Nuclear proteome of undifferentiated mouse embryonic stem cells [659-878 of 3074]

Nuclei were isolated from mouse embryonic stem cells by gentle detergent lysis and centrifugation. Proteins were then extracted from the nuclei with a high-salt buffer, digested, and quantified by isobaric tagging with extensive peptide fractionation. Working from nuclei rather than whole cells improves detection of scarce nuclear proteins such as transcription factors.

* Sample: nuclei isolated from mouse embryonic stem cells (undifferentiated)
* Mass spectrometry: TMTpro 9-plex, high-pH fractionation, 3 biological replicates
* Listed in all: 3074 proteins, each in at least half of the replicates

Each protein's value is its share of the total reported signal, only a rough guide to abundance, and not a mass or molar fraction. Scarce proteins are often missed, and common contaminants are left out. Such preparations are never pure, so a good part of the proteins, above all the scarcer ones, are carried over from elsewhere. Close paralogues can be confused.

rank,gene,protein id,amount (ppm)
659,Abce1,P61222,330
660,Rcl1,Q9JJT0,330
661,Wiz,F6ZBR8,320
662,Hspe1,Q64433,320
663,Dynll2,Q9D0M5,320
664,Aim2,Q91VJ1,320
665,Nfrkb,Q6PIJ4,320
666,Eif4g1,E9Q9E1,320
667,Brd2,Q7JJ13,320
668,0610010K14Rik,D3Z687,320
669,Rpa1,Q5SWN2,320
670,Nup54,Q8BTS4,310
671,Srsf11,F6RDI8,310
672,Mettl16,Q9CQG2,310
673,Pou2f1,F8VQL7,310
674,Brd1,G5E8P1,310
675,Sf3b6,P59708,310
676,Mysm1,Q69Z66,310
677,Zfp42,P22227,310
678,Tcea1,P10711,310
679,Rps5,P97461,310
680,Shmt2,Q9CZN7,310
681,Kif5b,Q61768,310
682,Lrrc40,A0A0R4J0W6,310
683,Rpl9,P51410,310
684,Lamb1,E9QN70,310
685,Thoc3,Q8VE80,310
686,Orc2,Q60862,310
687,Septin2,P42208,310
688,H2bc1,P70696,300
689,Nup35,Q8R4R6,300
690,Bysl,O54825,300
691,Kpna3,O35344,300
692,Luc7l3,Q5SUF2,300
693,Rsl24d1,Q99L28,300
694,Lig3,Q3UC82,300
695,Fam98b,Q80VD1,300
696,H2bc26,Q8CGP0,300
697,Mak16,Q8BGS0,300
698,Rbfox2,Q8BP71,300
699,Arid1b,A0A338P6U8,300
700,Sfswap,Q3USH5,300
701,Lrpprc,Q6PB66,300
702,Gmps,Q3THK7,300
703,Arid3b,Q9Z1N7,300
704,Ccdc59,Q8R2N0,300
705,Srsf5,O35326,300
706,Tpm4,Q6IRU2,300
707,Ywhah,P68510,300
708,Kat7,Q5SVQ0,300
709,Sgo2a,Q7TSY8,300
710,Ctnnd1,E9Q8Z5,290
711,Dpf2,Q61103,290
712,Dmap1,Q9JI44,290
713,Trim33,E9QME5,290
714,Ehmt2,A2CG76,290
715,Zc3h14,Q8BJ05,290
716,Map1b,P14873,290
717,Mthfd1,Q922D8,290
718,Znf207,Q9JMD0,290
719,Smndc1,Q8BGT7,290
720,Srrm2,Q8BTI8,290
721,Eef1d,A0A0R4J1E2,290
722,Ewsr1,Q5SUT0,280
723,Rpl18,A0A1B0GQU8,280
724,Rpsa,P14206,280
725,Nes,Q6P5H2,280
726,Rps29,P62274,280
727,Aldoa,A6ZI44,280
728,Septin11,Q8C1B7,280
729,Gar1,D3YZ09,280
730,Tuba4a,A0A0A0MQA5,280
731,Ccna2,P51943,280
732,Igf2bp3,Q9CPN8,280
733,Pkm,P52480,280
734,Znf281,Q99LI5,280
735,Tfam,A0A0R4J1N9,280
736,Myo18a,E9QAX2,280
737,Tra2a,E9QP00,280
738,Skic8,Q9ERF3,280
739,Thoc5,Q8BKT7,280
740,Mnd1,Q8K396,280
741,Rpf1,Q7TND5,280
742,Exosc2,Q8VBV3,280
743,Mthfd1l,Q3V3R1,280
744,Wapl,Q65Z40,280
745,Wtap,E0CYH0,280
746,Rbbp6,P97868,270
747,Nkrf,Q8BY02,270
748,Mapre1,Q61166,270
749,Orc1,Q9Z1N2,270
750,Cops2,P61202,270
751,Rps16,P14131,270
752,Ints3,A0A0G2JFJ6,270
753,Echs1,Q8BH95,270
754,Rpl22l1,Q9D7S7,270
755,Maz,A0A0U1RNL9,270
756,Eif2a,Q8BJW6,270
757,Nup155,Q99P88,270
758,Ppib,P24369,270
759,Rps10,P63325,270
760,Cdca2,Q14B71,270
761,Zfp646,A0A0U1RNR6,270
762,Wdhd1,A0A2K6EDP7,270
763,Ywhag,P61982,270
764,Cdc73,Q8JZM7,270
765,Vapa,Q9WV55,270
766,Fyttd1,Q91Z49,270
767,Brd8,Q8R3B7,270
768,Naa10,Q9QY36,270
769,Rpa3,Q9CQ71,260
770,Tex10,Q3URQ0,260
771,Rexo4,Q6PAQ4,260
772,Atad2b,E9Q166,260
773,Set,A2BE93,260
774,Trrap,E9PZA7,260
775,Cpsf4,B2LVG5,260
776,Gabpa,Q00422,260
777,Parvb,Q9ES46,260
778,Rybp,Q8CCI5,260
779,Rps9,Q6ZWN5,260
780,Smc4,E9Q2X6,260
781,Tomm70,Q9CZW5,260
782,Zc3h13,E9Q784,260
783,Cycs,P62897,260
784,Mdh2,P08249,260
785,Marcksl1,P28667,260
786,Polr1g,Q76KJ5,260
787,Irf2bp2,E9Q1P8,260
788,Nars,A0A498WGK2,260
789,Zscan10,E9PXB1,260
790,Zzz3,Q6KAQ7,260
791,Cwc15,Q9JHS9,250
792,Stag1,F8WHU7,250
793,Csde1,Q91W50,250
794,Rreb1,Q3UH06,250
795,Phip,F8VQ93,250
796,Nabp2,E9Q1I2,250
797,Rps15a,P62245,250
798,Haus1,Q8BHX1,250
799,Dhrs4,Q99LB2,250
800,Pak1ip1,Q9DCE5,250
801,Ahdc1,Q6PAL7,250
802,Snrpd3,P62320,250
803,Nup37,Q9CWU9,250
804,Rrp36,A0A3B2WB30,250
805,Tial1,Q921W2,250
806,Rpl22,P67984,250
807,Rpl7,P14148,250
808,Lig1,Q3U4X8,250
809,Sap30,O88574,250
810,Alpl,P09242,250
811,Polr2g,P62488,250
812,Srsf4,Q542V3,250
813,Nfya,E0CYF3,250
814,Fnbp1l,E9PUK3,250
815,Ppp2r1a,Q76MZ3,250
816,Rad18,Q9QXK2,250
817,Vapb,Q9QY76,250
818,Pbx2,O35984,250
819,Calr,P14211,250
820,Mcm7,Q61881,250
821,Dock7,A2A9M4,240
822,Slu7,Q8BHJ9,240
823,Ash2l,E9PU93,240
824,Smad4,P97471,240
825,Cacybp,Q9CXW3,240
826,Pwp1,Q99LL5,240
827,Cpsf1,Q9EPU4,240
828,Rbpms2,Q9CWY6,240
829,Pdia4,A0A0R4J0Z1,240
830,Zmym3,Q9JLM4,240
831,Cand1,Q6ZQ38,240
832,Cdc27,A2A6Q5,240
833,Pcnt,F8VPV0,240
834,Actr3,Q99JY9,240
835,Dync1i2,A2BFF8,240
836,Hdac6,Q9Z2V5,240
837,Btf3,Q64152,240
838,Cdca5,Q9CPY3,240
839,Zfp185,G5E8W8,240
840,Nup62,Q63850,240
841,Serpinh1,P19324,240
842,Cdyl2,Q9D5D8,240
843,Birc5,O70201,240
844,Vdac1,Q60932,230
845,Ice1,E9Q286,230
846,L3mbtl3,Q8BLB7,230
847,Aco2,Q99KI0,230
848,Zfp106,E9Q7S1,230
849,Taf8,Q9EQH4,230
850,Smarca1,Q6PGB8,230
851,Txnl4a,P83877,230
852,Rest,Q8VIG1,230
853,Eloc,P83940,230
854,Eif3a,P23116,230
855,Znf451,Q8C0P7,230
856,Baz2a,Q91YE5,230
857,Pakap,A2API8,230
858,Chlsn,Q9CXL3,230
859,Nudc,O35685,230
860,Zfp105,G3X9I0,230
861,Ccnh,Q3UUW5,230
862,Dimt1,Q9D0D4,230
863,Chaf1a,Q9QWF0,230
864,Capza1,P47753,230
865,Mettl3,Q8C3P7,230
866,Arpc2,Q9CVB6,230
867,Baz2b,A2AUY4,230
868,Nucks1,A0A087WRY3,230
869,Clasp1,E9Q6L0,230
870,Smarcc2,Q3UID0,230
871,Bcas2,Q9D287,230
872,Psmc3,O88685,230
873,Exosc1,Q9DAA6,230
874,Etf1,Q8BWY3,230
875,Dhx36,Q8VHK9,230
876,Top2b,Q64511,230
877,Usp39,Q3TIX9,220
878,Clta,Q6PFA2,220